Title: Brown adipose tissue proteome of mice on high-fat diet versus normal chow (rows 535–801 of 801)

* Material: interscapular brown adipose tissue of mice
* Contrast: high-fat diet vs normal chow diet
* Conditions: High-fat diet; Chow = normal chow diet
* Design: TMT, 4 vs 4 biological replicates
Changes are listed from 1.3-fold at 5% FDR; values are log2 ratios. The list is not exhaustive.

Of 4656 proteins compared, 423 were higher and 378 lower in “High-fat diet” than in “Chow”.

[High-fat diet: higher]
* Ctps1: +0.5, q=0.02
* Peak1: +0.5, q=0.002
* Tf: +0.5, q=0.02
* Flnb: +0.5, q=0.002
* Fen1: +0.5, q=0.01
* Itga1: +0.5, q=0.001
* Arhgap23: +0.5, q=0.002
* Nedd4l: +0.5, q=0.006
* Rab8b: +0.5, q=0.05
* Dnmt1: +0.5, q=0.03
* Rab11fip5: +0.5, q=0.01
* Prkch: +0.5, q=0.003
* Papln: +0.5, q=0.02
* Il16: +0.5, q=0.03
* Tbc1d8b: +0.5, q=0.004
* Slc12a4: +0.5, q=0.002
* Gpx7: +0.5, q=0.006
* Dhrs4: +0.5, q=0.005
* Itgav: +0.5, q=0.03
* Cdh13: +0.5, q=0.004
* Rftn1: +0.5, q=0.001
* Slc6a6: +0.5, q=0.006
* Pip4k2a: +0.5, q=0.002
* Nutf2: +0.5, q=0.03
* Ahnak: +0.5, q=0.02
* Dtx3l: +0.5, q=0.03
* Ywhah: +0.5, q=0.002
* Mprip: +0.5, q=0.003
* Col4a2: +0.5, q=0.01
* Camk1d: +0.5, q=0.01
* Npr1: +0.5, q=0.008
* Map4k4: +0.5, q=0.006
* Hsd17b4: +0.5, q=0.004
* As3mt: +0.5, q=0.03
* Thbd: +0.5, q=0.006
* Adam15: +0.5, q=0.006
* Efhd1: +0.5, q=0.01
* Fam185a: +0.5, q=0.006
* Cd34: +0.5, q=0.02
* F5: +0.5, q=0.04
* Stbd1: +0.5, q=0.03
* Diap1: +0.5, q=0.02
* Galnt1: +0.5, q=0.01
* Prkcd: +0.5, q=0.009
* Mtr: +0.5, q=0.007
* Prps2: +0.5, q=0.006
* Shroom4: +0.5, q=0.003
* Dnajc10: +0.5, q=0.009
* Tgfbr3: +0.5, q=0.02
* Stim2: +0.5, q=0.005
* Grb2: +0.5, q=0.03
* Efhd2: +0.5, q=0.03
* Npc1: +0.5, q=0.002
* Pecam1: +0.5, q=0.002
* Prkar1a: +0.5, q=0.008
* Septin11: +0.5, q=0.001
* Comtd1: +0.5, q=0.003
* Steap3: +0.5, q=0.002
* Bax: +0.5, q=0.002
* Cfl1: +0.5, q=0.006
* Ptp4a2: +0.5, q=0.002
* Anpep: +0.5, q=0.008
* Stk10: +0.5, q=0.007
* Fkbp11: +0.5, q=0.02
* Mcam: +0.5, q=0.02
* Uqcc1: +0.5, q=0.03
* Ankib1: +0.4, q=0.003
* Tgm2: +0.4, q=0.003
* Alkbh7: +0.4, q=0.004
* Ppp3cb: +0.4, q=0.04
* Gsdmd: +0.4, q=0.01
* Spryd4: +0.4, q=0.04
* Tinagl1: +0.4, q=0.003
* Hikeshi: +0.4, q=0.04
* Tgfb1i1: +0.4, q=0.007
* Stat6: +0.4, q=0.009
* Map7d1: +0.4, q=0.02
* Jak1: +0.4, q=0.003
* Ablim1: +0.4, q=0.009
* Basp1: +0.4, q=0.03
* Fkbp10: +0.4, q=0.02
* Coro1c: +0.4, q=0.003
* Afap1l1: +0.4, q=0.002
* Vasp: +0.4, q=0.002
* Oat: +0.4, q=0.03
* Abca8b: +0.4, q=0.04
* Lbr: +0.4, q=0.02
* Mapkapk2: +0.4, q=0.01
* Ehbp1l1: +0.4, q=0.02
* Stg: +0.4, q=0.01
* Pold1: +0.4, q=0.02
* Pakap: +0.4, q=0.002
* Igsf8: +0.4, q=0.04
* Ptpra: +0.4, q=0.002
* Wwtr1: +0.4, q=0.03
* Ass1: +0.4, q=0.005
* Acadvl: +0.4, q=0.01
* Uncharacterized protein C1orf198 homolog (Q8C3W1): +0.4, q=0.007
* Nfkb2: +0.4, q=0.01
* Rap2b: +0.4, q=0.004
* Wdr1: +0.4, q=0.007
* Stx2: +0.4, q=0.009
* Elmo1: +0.4, q=0.02
* Atpsckmt: +0.4, q=0.02
* Igf2r: +0.4, q=0.001
* Epb4.1l1: +0.4, q=0.003
* Adipoq: +0.4, q=0.004
* Rai14: +0.4, q=0.008
* Anxa5: +0.4, q=0.01
* Dpp7: +0.4, q=0.008
* Sash1: +0.4, q=0.02
* Cyp2u1: +0.4, q=0.02
* Casp8: +0.4, q=0.02
* F3: +0.4, q=0.04
* Nrp2: +0.4, q=0.009
* Ubqln2: +0.4, q=0.02
* Ostc: +0.4, q=0.05
* Swap70: +0.4, q=0.006
* Emilin1: +0.4, q=0.009
* Abcc4: +0.4, q=0.006
* Rhog: +0.4, q=0.003
* Csk: +0.4, q=0.01
* Gss: +0.4, q=0.004
* Pls1: +0.4, q=0.009
* Cpb2: +0.4, q=0.02
* Prpf38b: +0.4, q=0.02
* Ranbp6: +0.4, q=0.009
* Fmnl1: +0.4, q=0.01
* Pon1: +0.4, q=0.04
* Ctsl: +0.4, q=0.03
* Gnai2: +0.4, q=0.008
* Bcar1: +0.4, q=0.003
* Pgm2l1: +0.4, q=0.03
* Pml: +0.4, q=0.03
* Kcnj8: +0.4, q=0.05
* Sparcl1: +0.4, q=0.005
* Atp2b1: +0.4, q=0.003
* Abcb1b: +0.4, q=0.008
* F2: +0.4, q=0.03
* Prex2: +0.4, q=0.02
* Nek7: +0.4, q=0.03
* Acsl1: +0.4, q=0.004
* Tfrc: +0.4, q=0.003
* Nid2: +0.4, q=0.009
* Nova2: +0.4, q=0.002
* Uba7: +0.4, q=0.03
* Tlr3: +0.4, q=0.003
* Map1s: +0.4, q=0.003
* Sptan1: +0.4, q=0.009
* Cd93: +0.4, q=0.009
* Zfp292: +0.4, q=0.02
* Atp1b3: +0.4, q=0.003
* Myct1: +0.4, q=0.03
* Ppil2: +0.4, q=0.02
* Ehd1: +0.4, q=0.005
* Nap1l1: +0.4, q=0.03

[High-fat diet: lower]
* Btf3l4: -0.5, q=0.005
* Mars1: -0.5, q=0.001
* Trit1: -0.5, q=0.001
* Mrpl49: -0.5, q=0.008
* Mtss1: -0.5, q=0.003
* Sh2b2: -0.5, q=0.02
* G6pdx: -0.5, q=0.03
* Gkap1: -0.5, q=0.001
* Mvk: -0.5, q=0.003
* Negr1: -0.5, q=0.02
* Isoc2a: -0.5, q=0.05
* Ptpn4: -0.5, q=0.02
* Mrpl30: -0.5, q=0.02
* Rmnd1: -0.5, q=0.01
* Adissp: -0.5, q=0.02
* Pdp2: -0.5, q=0.01
* Appbp2: -0.5, q=0.003
* Anks1a: -0.5, q=0.005
* Chchd7: -0.5, q=0.04
* Tiprl: -0.5, q=0.01
* Acaa1a: -0.5, q=0.003
* Hars2: -0.5, q=0.01
* Grhpr: -0.5, q=0.006
* Ctsd: -0.5, q=0.02
* Tbc1d13: -0.5, q=0.003
* Wdtc1: -0.5, q=0.002
* Rps6ka1: -0.4, q=0.01
* Psmb6: -0.4, q=0.002
* Eef1e1: -0.4, q=0.003
* Rps18: -0.4, q=0.004
* Znf326: -0.4, q=0.005
* Tbl2: -0.4, q=0.008
* Ppp2r5a: -0.4, q=0.01
* Snx14: -0.4, q=0.004
* Parl: -0.4, q=0.002
* Aco1: -0.4, q=0.004
* Acad8: -0.4, q=0.009
* Casp3: -0.4, q=0.01
* Nvl: -0.4, q=0.009
* Mrpl47: -0.4, q=0.02
* Pitpnm1: -0.4, q=0.005
* Ampd2: -0.4, q=0.01
* Uri1: -0.4, q=0.002
* Cdk6: -0.4, q=0.007
* Mrpl13: -0.4, q=0.006
* Sik2: -0.4, q=0.02
* Amy1: -0.4, q=0.009
* Mtco2: -0.4, q=0.02
* Bcl2l1: -0.4, q=0.01
* Pdss2: -0.4, q=0.008
* Pus10: -0.4, q=0.003
* Gde1: -0.4, q=0.02
* Mrpl39: -0.4, q=0.01
* Gcn1: -0.4, q=0.002
* Chchd6: -0.4, q=0.02
* Bet1: -0.4, q=0.02
* Ttc38: -0.4, q=0.02
* Sod1: -0.4, q=0.04
* Rida: -0.4, q=0.02
* Rpap3: -0.4, q=0.004
* Ncln: -0.4, q=0.004
* Stx18: -0.4, q=0.003
* Mrpl1: -0.4, q=0.008
* Nudt5: -0.4, q=0.007
* Cbx4: -0.4, q=0.009
* Asns: -0.4, q=0.05
* Zhx2: -0.4, q=0.01
* Mmab: -0.4, q=0.006
* Srp68: -0.4, q=0.004
* Dnaja1: -0.4, q=0.02
* Rtn4ip1: -0.4, q=0.03
* Mrpl32: -0.4, q=0.03
* Nif3l1: -0.4, q=0.004
* Lgals12: -0.4, q=0.009
* Hspa4l: -0.4, q=0.008
* Myo5a: -0.4, q=0.02
* Cyb5d2: -0.4, q=0.01
* Fn3krp: -0.4, q=0.03
* Apmap: -0.4, q=0.03
* Dnpep: -0.4, q=0.001
* H1-0: -0.4, q=0.01
* Aldh2: -0.4, q=0.01
* Mtpap: -0.4, q=0.01
* Bcr: -0.4, q=0.04
* Emc8: -0.4, q=0.005
* Psmc5: -0.4, q=0.006
* Cpped1: -0.4, q=0.004
* Bag1: -0.4, q=0.001
* Pmm2: -0.4, q=0.006
* Rps29: -0.4, q=0.008
* Usp20: -0.4, q=0.04
* Rabl6: -0.4, q=0.002
* Mrpl16: -0.4, q=0.04
* Rpl8: -0.4, q=0.002
* Mrpl19: -0.4, q=0.02
* Hmbs: -0.4, q=0.03
* Decr2: -0.4, q=0.02
* Dgat1: -0.4, q=0.004
* Stx6: -0.4, q=0.007
* Rusf1: -0.4, q=0.008
* Plxna1: -0.4, q=0.003
* Ptdss2: -0.4, q=0.006
* Pgls: -0.4, q=0.007
* Akr1a1: -0.4, q=0.01
* Abhd5: -0.4, q=0.004
* Srp14: -0.4, q=0.004
* Emc10: -0.4, q=0.008
* Psmb5: -0.4, q=0.007
* Ttc5: -0.4, q=0.03
* Arfip2: -0.4, q=0.03
* Mrpl9: -0.4, q=0.01